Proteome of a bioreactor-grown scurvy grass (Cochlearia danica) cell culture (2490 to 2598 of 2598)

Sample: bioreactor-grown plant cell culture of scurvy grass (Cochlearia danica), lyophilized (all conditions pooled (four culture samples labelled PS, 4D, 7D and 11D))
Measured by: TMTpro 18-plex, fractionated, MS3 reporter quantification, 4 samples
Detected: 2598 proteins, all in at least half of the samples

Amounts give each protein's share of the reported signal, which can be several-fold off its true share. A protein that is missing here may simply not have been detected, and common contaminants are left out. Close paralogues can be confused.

rank	symbol	accession	name	matched_species	abundance (ppm)
2490	AHP3	Q9SAZ5	Histidine-containing phosphotransfer protein 3	Arabidopsis thaliana	16
2491	COX2	P93285	Cytochrome c oxidase subunit 2	Arabidopsis thaliana	16
2492	PDX11	O80448	Pyridoxal 5'-phosphate synthase subunit PDX1.1	Arabidopsis thaliana	16
2493	ECA2	O23087	Calcium-transporting ATPase 2, endoplasmic reticulum-type	Arabidopsis thaliana	16
2494	CID10	Q9SG10	Polyadenylate-binding protein-interacting protein 10	Arabidopsis thaliana	15
2495	RBP45C	Q93W34	Polyadenylate-binding protein RBP45C	Arabidopsis thaliana	15
2496	GBF1	P42774	G-box-binding factor 1	Arabidopsis thaliana	15
2497	GAPB	P25857	Glyceraldehyde-3-phosphate dehydrogenase GAPB, chloroplastic	Arabidopsis thaliana	15
2498	MKP1	Q9C5S1	Protein-tyrosine-phosphatase MKP1	Arabidopsis thaliana	15
2499	PGDH2	O04130	D-3-phosphoglycerate dehydrogenase 2, chloroplastic	Arabidopsis thaliana	15
2500	PLA1	F4HX15	Phospholipase A I	Arabidopsis thaliana	15
2501	RH34	Q9C8J1	DEAD-box ATP-dependent RNA helicase 34	Arabidopsis thaliana	15
2502	PAP24	Q8H1R2	Probable inactive purple acid phosphatase 24	Arabidopsis thaliana	15
2503	ACLA-2	O22718	ATP-citrate synthase alpha chain protein 2	Arabidopsis thaliana	15
2504	CPK33	Q9C6P3	Calcium-dependent protein kinase 33	Arabidopsis thaliana	15
2505	XI-B	F4I460	Myosin-8	Arabidopsis thaliana	15
2506	ABC1	Q9SBB2	Protein ABC transporter 1, mitochondrial	Arabidopsis thaliana	15
2507	PIX13	Q9SII6	Probable serine/threonine-protein kinase PIX13	Arabidopsis thaliana	14
2508	NDB1	Q1JPL4	External alternative NAD(P)H-ubiquinone oxidoreductase B1, mitochondrial	Arabidopsis thaliana	14
2509	SAC3	Q7XZU2	Phosphoinositide phosphatase SAC3	Arabidopsis thaliana	14
2510	APT5	Q9LFP0	Adenine phosphoribosyltransferase 5	Arabidopsis thaliana	14
2511	At1g26850	B9DFI7	Probable methyltransferase PMT2	Arabidopsis thaliana	14
2512	At4g11050	Q8L7I0	Endoglucanase 19	Arabidopsis thaliana	14
2513	CAMTA3	Q8GSA7	Calmodulin-binding transcription activator 3	Arabidopsis thaliana	14
2514	PABN1	Q93VI4	Polyadenylate-binding protein 1	Arabidopsis thaliana	14
2515	APC1	Q9FFF9	Anaphase-promoting complex subunit 1	Arabidopsis thaliana	14
2516	SYP43	Q9SUJ1	Syntaxin-43	Arabidopsis thaliana	14
2517	At4g22420	Q9SUX7	Putative F-box protein At4g22420	Arabidopsis thaliana	14
2518	FTSHI4	F4KF14	Probable inactive ATP-dependent zinc metalloprotease FTSHI 4, chloroplastic	Arabidopsis thaliana	14
2519	RECQL3	Q9FT72	ATP-dependent DNA helicase Q-like 3	Arabidopsis thaliana	13
2520	DIR20	Q9C891	Dirigent protein 20	Arabidopsis thaliana	13
2521	CYP23	Q8LDR3	Peptidyl-prolyl cis-trans isomerase CYP23	Arabidopsis thaliana	13
2522	TSB1	P14671	Tryptophan synthase beta chain 1, chloroplastic	Arabidopsis thaliana	13
2523	PGMP	Q9SMM0	Phosphoglucomutase, chloroplastic	Brassica napus	13
2524	PABN2	Q9FJN9	Polyadenylate-binding protein 2	Arabidopsis thaliana	13
2525	RPL22C	Q9FE58	Large ribosomal subunit protein eL22y	Arabidopsis thaliana	13
2526	RPN5B	Q8VWK0	26S proteasome non-ATPase regulatory subunit 12 homolog B	Arabidopsis thaliana	13
2527	CYP71B13	P58050	Cytochrome P450 71B13	Arabidopsis thaliana	13
2528	CYP71B23	Q9LTM0	Cytochrome P450 71B23	Arabidopsis thaliana	13
2529	TFCD	Q8L5R3	Tubulin-folding cofactor D	Arabidopsis thaliana	12
2530	At5g64816	Q8L8Q8	Uncharacterized protein At5g64816	Arabidopsis thaliana	12
2531	TPR4	Q27GK7	Topless-related protein 4	Arabidopsis thaliana	12
2532	UGE5	Q9SN58	UDP-glucose 4-epimerase 5	Arabidopsis thaliana	12
2533	CSLC4	Q9LJP4	Xyloglucan glycosyltransferase 4	Arabidopsis thaliana	12
2534	RABH1D	Q9SID8	Ras-related protein RABH1d	Arabidopsis thaliana	12
2535	PREP2	Q8VY06	Presequence protease 2, chloroplastic/mitochondrial	Arabidopsis thaliana	12
2536	PCNA2	Q9ZW35	Proliferating cell nuclear antigen 2	Arabidopsis thaliana	12
2537	PGDH3	Q9LT69	D-3-phosphoglycerate dehydrogenase 3, chloroplastic	Arabidopsis thaliana	12
2538	BSK7	F4I3M3	Serine/threonine-protein kinase BSK7	Arabidopsis thaliana	12
2539	At1g47380	Q9FX08	Probable protein phosphatase 2C 12	Arabidopsis thaliana	12
2540	MTV1	Q9C5H4	Protein MODIFIED TRANSPORT TO THE VACUOLE 1	Arabidopsis thaliana	12
2541	BGAL1	Q9SCW1	Beta-galactosidase 1	Arabidopsis thaliana	12
2542	UBC35	Q94A97	Ubiquitin-conjugating enzyme E2 35	Arabidopsis thaliana	11
2543	KIN13A	Q940B8	Kinesin-like protein KIN-13A	Arabidopsis thaliana	11
2544	WHY1	Q9M9S3	Single-stranded DNA-binding protein WHY1, chloroplastic	Arabidopsis thaliana	11
2545	XTH20	Q9FI31	Xyloglucan endotransglucosylase/hydrolase protein 20	Arabidopsis thaliana	11
2546	ABCG39	Q7PC84	ABC transporter G family member 39	Arabidopsis thaliana	11
2547	SQS2	O65688	Inactive squalene synthase 2	Arabidopsis thaliana	11
2548	GER1	O49213	GDP-L-fucose synthase 1	Arabidopsis thaliana	11
2549	At3g45310	Q8RWQ9	Thiol protease aleurain-like	Arabidopsis thaliana	11
2550	GAE1	Q9M0B6	UDP-glucuronate 4-epimerase 1	Arabidopsis thaliana	10
2551	DRP1B	Q84XF3	Phragmoplastin DRP1B	Arabidopsis thaliana	10
2552	PPA4	Q9LFF9	Soluble inorganic pyrophosphatase 4	Arabidopsis thaliana	9.9
2553	At1g60750	F4HPY8	Probable aldo-keto reductase 6	Arabidopsis thaliana	9.4
2554	AOR	Q9ZUC1	NADPH-dependent alkenal/one oxidoreductase, chloroplastic	Arabidopsis thaliana	9.3
2555	AGT1	Q56YA5	Serine--glyoxylate aminotransferase	Arabidopsis thaliana	9.2
2556	ALA12	P57792	Probable phospholipid-transporting ATPase 12	Arabidopsis thaliana	8.8
2557	SRK2E	Q940H6	Serine/threonine-protein kinase SRK2E	Arabidopsis thaliana	8.5
2558	At3g27400	Q9LTZ0	Putative pectate lyase 11	Arabidopsis thaliana	8.3
2559	CYP19-2	Q9SKQ0	Peptidyl-prolyl cis-trans isomerase CYP19-2	Arabidopsis thaliana	8.1
2560	APL3	P55231	Glucose-1-phosphate adenylyltransferase large subunit 3, chloroplastic	Arabidopsis thaliana	7.9
2561	PIP1-3	Q08733	Aquaporin PIP1-3	Arabidopsis thaliana	7.8
2562	NADP-ME1	O82191	NADP-dependent malic enzyme 1	Arabidopsis thaliana	7.8
2563	RPS16B	Q9M8X9	Small ribosomal subunit protein uS9y	Arabidopsis thaliana	7.5
2564	AHA6	Q9SH76	ATPase 6, plasma membrane-type	Arabidopsis thaliana	7.3
2565	TMN11	Q9FYQ8	Transmembrane 9 superfamily member 11	Arabidopsis thaliana	7.3
2566	HOP3	Q9STH1	Hsp70-Hsp90 organizing protein 3	Arabidopsis thaliana	7.1
2567	TKL-2	F4IW47	Transketolase-2, chloroplastic	Arabidopsis thaliana	7
2568	ABCB17	Q9LSJ6	ABC transporter B family member 17	Arabidopsis thaliana	7
2569	RPS25D	Q8GYL5	Small ribosomal subunit protein eS25x	Arabidopsis thaliana	6.8
2570	At5g59700	Q9FN92	Probable receptor-like protein kinase At5g59700	Arabidopsis thaliana	6.8
2571	SQE1	Q9SM02	Squalene epoxidase 1	Arabidopsis thaliana	6.8
2572	GSTU20	Q8L7C9	Glutathione S-transferase U20	Arabidopsis thaliana	6.3
2573	AAE16	Q9LK39	Probable acyl-activating enzyme 16, chloroplastic	Arabidopsis thaliana	6.1
2574	RPS3A	P49396	Small ribosomal subunit protein eS1	Brassica campestris	5.4
2575	UKL3	Q8VYB2	Uridine kinase-like protein 3	Arabidopsis thaliana	5.1
2576	RPS9C	Q9FLF0	Small ribosomal subunit protein uS4y	Arabidopsis thaliana	5
2577	AGPS1	Q9M462	Glucose-1-phosphate adenylyltransferase small subunit, chloroplastic	Brassica napus	5
2578	ELF5A-1	Q9XI91	Eukaryotic translation initiation factor 5A-1	Arabidopsis thaliana	4.9
2579	WDR5A	Q9M2Z2	COMPASS-like H3K4 histone methylase component WDR5A	Arabidopsis thaliana	4.1
2580	PME2	Q42534	Pectinesterase 2	Arabidopsis thaliana	4.1
2581	ALDH2C4	Q56YU0	Aldehyde dehydrogenase family 2 member C4	Arabidopsis thaliana	3.7
2582	GRF11	Q9S9Z8	14-3-3-like protein GF14 omicron	Arabidopsis thaliana	3.5
2583	ACT12	P53497	Actin-12	Arabidopsis thaliana	3.4
2584	CYTC-2	Q9T0G2	Cytochrome c-2	Arabidopsis thaliana	3
2585	RABD2A	P28188	Ras-related protein RABD2a	Arabidopsis thaliana	2.8
2586	PBD2	O24633	Proteasome subunit beta type-2-B	Arabidopsis thaliana	2.7
2587	At4g30620	Q9M098	Nucleoid-associated protein At4g30620, chloroplastic	Arabidopsis thaliana	1.9
2588	At3g24170	P48641	Glutathione reductase, cytosolic	Arabidopsis thaliana	1.5
2589	CHLP	Q9CA67	Geranylgeranyl diphosphate reductase, chloroplastic	Arabidopsis thaliana	1.5
2590	CLPB4	Q8VYJ7	Chaperone protein ClpB4, mitochondrial	Arabidopsis thaliana	1.4
2591	PGD3	Q9FFR3	6-phosphogluconate dehydrogenase, decarboxylating 3, chloroplastic	Arabidopsis thaliana	1.2
2592	CKL13	Q5XF24	Casein kinase 1-like protein 13	Arabidopsis thaliana	0.99
2593	FIM4	Q9SJ84	Fimbrin-4	Arabidopsis thaliana	0.55
2594	P80030	P80030	Enoyl-[acyl-carrier-protein] reductase [NADH], chloroplastic	Brassica napus	0.5
2595	MSR4	P54150	Peptide methionine sulfoxide reductase A4, chloroplastic	Arabidopsis thaliana	0.42
2596	CNTE1	Q5FYU1	Acyl-CoA hydrolase 1	Arabidopsis thaliana	0.28
2597	HSP70-6	Q9STW6	Heat shock 70 kDa protein 6, chloroplastic	Arabidopsis thaliana	0.26
2598	VCR	Q9LTT9	Varicose-related protein	Arabidopsis thaliana	0.12